## LPU83_2776 – Spermidine/putrescine transport system substrate-binding protein in Rhizobium favelukesii

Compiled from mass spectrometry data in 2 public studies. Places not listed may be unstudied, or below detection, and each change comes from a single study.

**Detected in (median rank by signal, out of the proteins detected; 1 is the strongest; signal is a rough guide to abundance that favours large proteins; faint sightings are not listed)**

• cultured cells  no. 26 of 3300 (1 study)

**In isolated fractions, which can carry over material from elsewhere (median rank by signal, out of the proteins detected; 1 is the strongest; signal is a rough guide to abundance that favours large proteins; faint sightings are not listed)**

• cultured cells, culture medium  no. 7 of 1000 (1 study)
• cultured cells, cytosol  no. 160 of 1800 (1 study)